Small molecules identified in lung tissue of LDLR-knockout mice on a high-fat diet (air-exposed controls)

Lung tissue from mice lacking the low-density lipoprotein receptor (LDLR) was extracted for small molecules and analysed by positive-mode LC-MS/MS. LDLR knockout mice fed a high-fat diet develop high blood cholesterol and are a standard model of atherosclerosis. These animals were the air-only control group, and tissue collected after 4, 6 or 8 weeks was combined.

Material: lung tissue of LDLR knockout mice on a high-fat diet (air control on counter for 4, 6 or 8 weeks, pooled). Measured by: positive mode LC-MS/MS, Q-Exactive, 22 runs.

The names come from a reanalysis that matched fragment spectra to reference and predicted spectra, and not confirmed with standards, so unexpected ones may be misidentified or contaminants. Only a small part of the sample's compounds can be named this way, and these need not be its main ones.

Metabolite	Runs seen in
Lumichrome	22/22
Phosphocholine	22/22
Riboflavin	22/22
Kynurenine	21/22
Glutamic acid	20/22
Histidine	20/22
Phenylacetylglycine	20/22
Methionine	19/22
Spermine	18/22
Glutamine	17/22
Spermidine	16/22
FMN	15/22
Glycerophosphocholine	14/22
Taurine	14/22
S-Adenosylhomocysteine	12/22
CAR 2:0	10/22
Cholic acid	9/22
N-Acetylmethionine	9/22
N6-Succinyladenosine	9/22
Indolelactic acid	7/22
Pantothenic acid	6/22
Tyrosine	6/22
Arginine	5/22
gamma-Glutamylmethionine	5/22
gamma-Glutamylglutamic acid	4/22
Glu-Tyr	4/22
Adenosine	2/22
Benzoylcarnitine	2/22
Ergothioneine	2/22

Several compound families recur: flavins (riboflavin, FMN and lumichrome, a light-induced breakdown product of riboflavin that can also form during sample handling), the polyamines spermine and spermidine, and intermediates of methionine metabolism such as S-adenosylhomocysteine. Choline head-group metabolites (phosphocholine, glycerophosphocholine) appear, consistent with the lung's heavy phosphatidylcholine turnover for surfactant. Phenylacetylglycine and cholic acid come from gut microbial and liver metabolism and reach the lung through the blood.